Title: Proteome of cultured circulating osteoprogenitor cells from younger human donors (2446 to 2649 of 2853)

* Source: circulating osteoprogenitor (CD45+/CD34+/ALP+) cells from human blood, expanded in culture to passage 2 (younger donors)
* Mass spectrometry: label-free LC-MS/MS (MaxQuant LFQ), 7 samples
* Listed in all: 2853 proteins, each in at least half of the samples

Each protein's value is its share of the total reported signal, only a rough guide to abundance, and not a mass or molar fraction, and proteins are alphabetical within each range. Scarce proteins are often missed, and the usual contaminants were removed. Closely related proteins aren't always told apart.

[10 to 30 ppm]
* ABCF3
* ACOT11
* ACSS2
* ADAM17
* ADCY7
* ADGRE2
* ADI1
* ADPRH
* AKR1C1
* ALDH1A2
* ARFRP1
* ARHGAP26
* ARHGEF11
* ARIH1
* ASCC3
* ASNS
* ATAD3A
* ATP13A1
* ATP13A3
* ATP6V0A2
* BAIAP2
* BORCS5
* BPNT2
* BUD31
* C2CD5
* CAMK2G
* CASP6
* CASP8
* CBL
* CCDC6
* CCS
* CD86
* CDC40
* CDC73
* CDK11B
* CDK5
* CHCHD4
* CHIT1
* CHM
* CMTM6
* CNOT2
* COA6
* COMMD7
* COPS7A
* COX7A2L
* CPSF7
* CSTF1
* CSTF3
* CTBP2
* CTPS1
* CTTN
* CUL3
* DBR1
* DBT
* DCK
* DENND10/DENND10P1
* DENND4B
* DFFA
* DICER1
* DIP2B
* DLGAP4
* DOK1
* DPF2
* ECI2
* EFL1
* EMC1
* ENPP4
* EXOC4
* EXOC5
* EXOC7
* F8A1
* FES
* FGD3
* FMR1
* FN3KRP
* FRMD8
* GATM
* GFM1
* GIMAP5
* GIMAP8
* GOPC
* GTF2F1
* HIP1
* HMGCS1
* HMOX2
* HTATSF1
* IFIT5
* IGSF6
* ITGA4
* ITPR1
* LETM1
* LILRB5
* LIMA1
* LIMK1
* LRMDA
* LRSAM1
* MAPK13
* MAPK3
* MPI
* MRE11
* MRPL39
* MRPL44
* MRPL46
* MTMR14
* NADSYN1
* NBEAL2
* NCBP2
* NDUFA12
* NEK7
* NOP56
* NPEPL1
* NPTN
* NRDC
* NTPCR
* NUDCD2
* NUP153
* NUP50
* NUP85
* OSGEP
* OTULIN
* OVCA2
* PARVA
* PCM1
* PDPR
* PGAM5
* PITRM1
* PLCB3
* PLRG1
* PLXDC2
* PNKD
* POLDIP3
* POLR1C
* POLR2A
* PPFIA1
* PPP2R5D
* PRKAB1
* PRPF6
* PRXL2B
* PTGR2
* PTPN9
* PTRH2
* RAB4A
* RABEP1
* RANBP3
* RBM15
* RBM4
* REL
* REPS1
* RIPK1
* RNF14
* RRS1
* RSL1D1
* SAMSN1
* SCYL2
* SERPINB10
* SGK3
* SH3GLB2
* SHOC2
* SIGLEC1
* SIRT2
* SLAMF7
* SLC15A3
* SLC25A1
* SLC27A1
* SLC30A7
* SLC4A7
* SLFN5
* SNCA
* SNX29
* SPN
* SPTLC2
* SRM
* SRPRB
* STAG2
* STK38
* STX5
* SYNJ2BP
* TBL2
* TGFB1
* THOC6
* TMEM11
* TMX3
* TPRKB
* TRAPPC10
* TRAPPC11
* TRAPPC13
* TRAPPC2L
* TRIM26
* TRNT1
* TST
* U2SURP
* UBE3A
* UBXN4
* USP39
* VPS25
* VPS33B
* VPS37B
* VPS51
* VWA5A
* WDR12
* YBX3
* ZC3H15
* ZNF326
* ZW10